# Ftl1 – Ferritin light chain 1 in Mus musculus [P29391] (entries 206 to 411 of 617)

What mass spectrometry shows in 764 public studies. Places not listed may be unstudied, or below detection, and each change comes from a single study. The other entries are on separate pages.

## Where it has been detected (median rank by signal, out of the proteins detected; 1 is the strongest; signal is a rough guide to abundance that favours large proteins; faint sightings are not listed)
* cerebellum: #1000 of 3200 (8 studies, middle half 590 to 1500)
* C2C12 myoblasts: #730 of 1700 (1 study)
* reticulocytes: #790 of 2000 (1 study)
* spleen T cells: #1000 of 3300 (1 study)
* spinal cord neural stem cells: #1300 of 5400 (1 study)
* muscle stem cells: #1400 of 5900 (2 studies, 1300 to 1500)
* forebrain: #1200 of 4700 (2 studies, 1000 to 1500)
* type II pneumocytes: #740 of 1600 (1 study)
* B cells: #1400 of 6000 (3 studies, 1200 to 5100)
* hepatocellular carcinoma tumor: #620 of 1100 (1 study)
* pancreatic beta cells: #970 of 2700 (2 studies, 300 to 1600)
* neural stem cells: #1100 of 3600 (4 studies, 360 to 2000)
* stomach: #1600 of 7700 (3 studies, 360 to 3100)
* lung endothelial cells: #570 of 900 (1 study)
* cerebrospinal fluid: #850 of 2000 (2 studies, 370 to 1300)
* bone marrow-derived dendritic cells: #1000 of 2900 (2 studies, 730 to 1400)
* CT26 cells: #900 of 2100 (1 study)
* cortical neurons (Mus musculus with West Nile virus): #1400 of 4800 (1 study)
* triceps brachii muscle: #900 of 2000 (1 study)
* colon crypt stem cells: #820 of 1600 (1 study)
* T cells: #1500 of 5100 (4 studies, 290 to 4300)
* diaphragm: #1600 of 6100 (1 study)
* small mesenteric artery: #680 of 1100 (1 study)
* granulosa cells: #1200 of 3200 (1 study)
* thoracic aorta: #1900 of 7900 (1 study)
* olfactory bulb: #1200 of 3200 (2 studies, 640 to 1800)
* embryo head: #1900 of 7400 (1 study)
* Pfa1 embryonic fibroblasts: #980 of 1900 (1 study)
* metaphase II oocytes: #920 of 1600 (1 study)
* cortical projection neurons: #860 of 1400 (1 study)
* prostate: #1300 of 3100 (2 studies, 690 to 1900)
* intestinal crypts: #1500 of 4100 (1 study)
* medial prefrontal cortex: #1200 of 2400 (1 study)
* blastocyst: #1700 of 5200 (2 studies, 1300 to 2200)
* brain: #1800 of 5800 (31 studies, middle half 1400 to 2400)
* ileum: #1900 of 6100 (1 study)
* spinal cord: #1400 of 3300 (3 studies, 320 to 1400)
* Paneth cells (Mus musculus with Salmonella enterica): #1600 of 4600 (1 study)
* cochlea: #870 of 1300 (1 study)
* hippocampus: #1700 of 4900 (23 studies, middle half 1500 to 2200)
* ovary: #2100 of 6900 (2 studies, 47 to 4100)
* Hoxb8-FL cells: #1300 of 2600 (1 study)
* colon absorptive progenitor cells: #1000 of 1600 (1 study)
* γδT17 cells: #2000 of 6100 (1 study)
* oocytes: #1500 of 3600 (3 studies, 570 to 1700)
* bEnd.3 cells: #1900 of 5300 (2 studies, 1800 to 1900)
* naive CD4+ T cells: #1500 of 3500 (4 studies, 1000 to 2000)
* colon epithelial cells: #2000 of 5800 (4 studies, 880 to 3700)
* 1-cell embryo: #1000 of 1500 (1 study)
* tenocytes: #2100 of 6200 (1 study)
* cerebral cortex: #1800 of 4500 (13 studies, middle half 1400 to 1900)
* RIL-175 cells: #1200 of 1900 (1 study)
* Paneth cells: #1800 of 4600 (1 study)
* MutuDC cells: #2200 of 6400 (1 study)
* cortical astrocytes: #2200 of 6500 (1 study)
* cardiac outflow tract: #2200 of 6200 (1 study)
* Th2 cells: #2400 of 7200 (2 studies, 1100 to 3700)
* spinal cord macrophages: #2600 of 8400 (1 study)
* embryo: #2100 of 5400 (2 studies, 610 to 3500)
* germinal vesicle oocytes: #1700 of 3800 (2 studies, 880 to 2600)
* hippocampal slice culture: #1200 of 1800 (1 study)
* circle of Willis: #1800 of 4000 (1 study)
* motor cortex: #1300 of 2100 (1 study)
* prefrontal cortex: #2300 of 6200 (3 studies, 2300 to 2600)
* blood progenitor cells: #2700 of 8300 (1 study)
* Purkinje cells: #1500 of 2600 (1 study)
* full-grown oocytes: #1400 of 2200 (1 study)
* left atrium: #2200 of 5300 (2 studies, 1900 to 2500)
* NCU10K cells: #1900 of 3600 (1 study)
* cerebral microvessels: #1500 of 2300 (1 study)
* hippocampal CA pyramidal cell layer: #1900 of 3800 (1 study)
* nucleus accumbens: #2400 of 5400 (1 study)
* MII oocytes: #2000 of 3800 (2 studies, 1300 to 2700)
* cortico-hippocampal neurons: #2000 of 4000 (1 study)
* lymph node T cells: #2800 of 7000 (1 study)
* lens: #1900 of 3000 (2 studies, 1500 to 2200)
* right atrium: #2500 of 5500 (2 studies, 2400 to 2600)
* morula: #2200 of 4300 (2 studies, 1500 to 2900)
* heart left ventricle: #2300 of 4700 (2 studies, 1400 to 3200)
* dentate gyrus granule cell layer: #2100 of 3700 (1 study)
* activated CD4+ T cells: #2300 of 4600 (2 studies, 2100 to 2600)
* ML-1 cells: #2900 of 7000 (1 study)
* neocortex: #2500 of 5100 (1 study)
* Th17 cells: #2400 of 4600 (2 studies, 1100 to 3700)
* B16-F10 cells: #3100 of 7400 (1 study)
* large intestine: #3200 of 7300 (1 study)
* N9 microglia: #3000 of 6300 (1 study)
* T-cell blasts: #2400 of 4100 (1 study)
* muscle: #2300 of 3500 (1 study)
* fibroblasts: #3400 of 7900 (1 study)
* nucleus pulposus: #2600 of 4300 (1 study)
* gastric epithelial cells: #2700 of 4400 (1 study)
* alveolar type 2 cells: #2500 of 3700 (1 study)
* neural retina: #3200 of 6200 (2 studies, 1900 to 4600)
* small intestine epithelium: #2900 of 4900 (1 study)
* round spermatids: #3300 of 6100 (2 studies, 2900 to 3800)
* brain endothelial cells: #3100 of 5500 (3 studies, 1500 to 3200)
* hippocampal graft (Homo sapiens with Mus musculus): #3900 of 7600 (1 study)
* colon epithelium (Mus musculus with Citrobacter rodentium): #3700 of 6300 (1 study)
* lung fibroblasts: #3900 of 7100 (1 study)
* small cell lung cancer cells: #3800 of 5700 (1 study)
* thalamus: #4700 of 8800 (1 study)
* NSC-34 cells: #3900 of 6300 (1 study)
* MH22a cells: #4000 of 6300 (1 study)
* small intestine: #4600 of 6900 (1 study)

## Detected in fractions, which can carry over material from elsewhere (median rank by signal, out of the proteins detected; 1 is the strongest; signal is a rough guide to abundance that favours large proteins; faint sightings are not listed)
* adipocytes, extracellular vesicles: #12 of 1800 (1 study)
* bone marrow neutrophils, neutrophil extracellular traps: #36 of 4600 (1 study)
* gonadal white adipocytes, culture medium: #64 of 6900 (1 study)
* C2C12 cells, extracellular vesicles: #18 of 540 (1 study)
* mast cells, secretome: #15 of 340 (1 study)
* bone marrow c-Kit+ cells, culture medium: #34 of 1000 (1 study)
* RAW264.7 cells, extracellular vesicles: #40 of 930 (1 study)
* mast cell intracellular traps, secretome: #31 of 440 (1 study)
* hepatocytes, culture medium: #55 of 1400 (1 study)
* cortical neurons, membranes: #67 of 1900 (1 study)
* dental epithelium, nucleus: #75 of 2000 (1 study)
* Melan-A cells, extracellular vesicles: #50 of 830 (1 study)
* liver, extracellular vesicles: #68 of 1400 (1 study)
* bone marrow neutrophils, neutrophil extracellular traps (Mus musculus with SFTS virus): #130 of 4200 (1 study)
* bone marrow-derived macrophages, culture medium: #70 of 1200 (1 study)
* neocortex, 80S ribosomes: #96 of 2200 (1 study)
* liver, cytoplasm: #170 of 6600 (1 study)
* B16-F1R2 cells, extracellular vesicles: #88 of 1500 (1 study)
* brain endothelial cells, extracellular vesicles: #170 of 4900 (1 study)
* cortical cultures, culture medium (Mus musculus with Human alphaherpesvirus 1): #120 of 2600 (1 study)
* hepatic stellate cells, cytosol: #140 of 3100 (1 study)
* bone marrow-derived macrophages, extracellular vesicles: #82 of 830 (1 study)
* cancer-associated fibroblasts, culture medium: #170 of 3400 (1 study)
* small intestine, extracellular vesicles: #92 of 900 (1 study)
* T cells, extracellular vesicles: #82 of 620 (1 study)
* small intestinal epithelial cells, cytosol: #250 of 4900 (1 study)
* liver, nuclear extract: #290 of 6500 (1 study)
* RAW264.7 cells, culture medium: #96 of 680 (1 study)
* Neuro-2a cells, soluble fraction: #130 of 1300 (1 study)
* bone marrow, membranes: #350 of 8500 (1 study)
* cortical cultures, culture medium: #190 of 2500 (1 study)
* astrocytes, culture medium: #220 of 3400 (1 study)
* 9091 pancreatic cancer cells, culture medium: #200 of 2700 (1 study)
* Tm1 cells, culture medium: #120 of 940 (1 study)
* brain, extracellular vesicles: #190 of 2300 (2 studies, 170 to 210)
* neocortex, polysomes: #180 of 2000 (1 study)
* dental epithelium, cytoplasm: #120 of 790 (1 study)
* feces, extracellular proteins (Mus musculus with microbial community): #84 of 370 (1 study)
* spleen macrophages, culture medium: #73 of 280 (1 study)
* Neuro-2a cells, insoluble fraction: #130 of 800 (1 study)
* B16-F10 cells, extracellular vesicles: #170 of 1400 (2 studies, 79 to 270)
* pancreas, peptide fraction (molecular weight cut-off filtrate): #100 of 510 (1 study)
* C2C12 cells, cytoplasm: #400 of 6900 (1 study)
* embryonic stem cells, acid-extracted histones: #170 of 1200 (1 study)
* reprogrammed hepatocytes, culture medium: #210 of 1700 (1 study)
* bone marrow, cytoplasm: #440 of 7300 (1 study)
* pancreas, soluble fraction: #340 of 4000 (1 study)
* B16-F1 cells, extracellular vesicles: #200 of 1500 (1 study)
* triceps brachii muscle, soluble fraction: #150 of 720 (1 study)
* brain endothelial cells, culture medium: #250 of 2000 (1 study)
* hepatic stellate cells, membranes: #360 of 3900 (1 study)
* primary neurons, culture medium: #120 of 470 (1 study)
* kidney, nuclear extract: #500 of 7200 (1 study)
* 67NR cells, extracellular vesicles: #140 of 510 (1 study)
* bone marrow-derived macrophages, phagosomes: #280 of 2100 (1 study)
* embryonic fibroblasts, membranes: #380 of 3700 (1 study)
* cultured cancer cell lines, extracellular vesicles: #230 of 1400 (1 study)
* HCA1 hepatocellular carcinoma cells, extracellular vesicles: #150 of 560 (1 study)
* Melan-a cells, culture medium: #200 of 850 (1 study)
* placenta, extracellular vesicles: #240 of 1200 (1 study)
* liver, mitochondria: #290 of 1600 (3 studies, 93 to 460)
* frontal cortex, synaptosomes: #400 of 3000 (1 study)
* brain, peptide fraction (molecular weight cut-off filtrate): #180 of 630 (1 study)
* embryonic fibroblasts, cytoplasm: #340 of 2000 (1 study)
* pluripotent stem cells, chromatin: #580 of 5600 (1 study)
* RAW264.7 cells, exosomes: #220 of 790 (1 study)
* brain microvessels, microvascular fragments: #780 of 9100 (1 study)
* spleen, integral membranes: #420 of 2200 (1 study)
* liver, post-nuclear supernatant: #570 of 3800 (1 study)
* small intestinal epithelial cells, membranes: #730 of 6400 (1 study)
* MIN6 cells, culture medium: #300 of 1100 (1 study)
* primary hepatocytes, insoluble fraction: #450 of 2200 (1 study)
* stem cells, chromatin: #660 of 4300 (1 study)
* cerebral cortex, cytosol: #930 of 8200 (1 study)
* heart, membranes: #650 of 3800 (2 studies, 310 to 980)
* lung, soluble fraction: #520 of 1900 (1 study)
* lung, insoluble fraction: #540 of 2000 (1 study)
* retina, membranes: #810 of 4200 (1 study)
* hippocampus, cytosol: #1100 of 7800 (1 study)
* liver, membranes: #760 of 3500 (1 study)
* tail tendon, soluble fraction: #660 of 2600 (1 study)
* embryonic stem cells, nucleus: #980 of 5400 (2 studies, 360 to 1600)
* embryonic stem cells, chromatin: #1200 of 7900 (1 study)
* iKras PDAC cells, OOPS organic phase: #720 of 2800 (1 study)
* dermal microvascular endothelial cells, extracellular vesicles: #790 of 3300 (1 study)
* brain and spinal cord, myelin: #990 of 4400 (1 study)
* RAW264.7 cells, phagosomes: #790 of 2800 (1 study)
* lung, nuclear extract: #1300 of 7400 (1 study)
* GT1-7 cells, light organelle pellet: #910 of 3500 (1 study)
* cerebral cortex, synaptosomes: #1600 of 8100 (1 study)
* inferior colliculus, synaptosome-enriched P2 fraction: #1300 of 4700 (1 study)
* hippocampus, synaptosomes: #2200 of 8100 (1 study)

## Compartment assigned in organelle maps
* actin-binding proteins: cortical neurons

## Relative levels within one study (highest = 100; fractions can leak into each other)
* liver 100, kidney 19, brain 12
* lung 100, spleen 32, thymus 18, kidney 2
* blastocyst 100, 4-cell embryo 66, late 2-cell embryo 61, MII oocytes 61, down to 8-cell embryo 48
* tendon 100, muscle-tendon junction 33, skeletal muscle 32
* cultured microglia 100, BV-2 cells 55, microglia 3
* liver 100, kidney 25, brain 14
* subcutaneous white adipose tissue 100, bone marrow 98, spleen 95, liver 55, down to brain 4
* sciatic nerve 100, dorsal root ganglion 29, paw skin 28, dorsal spinal cord 9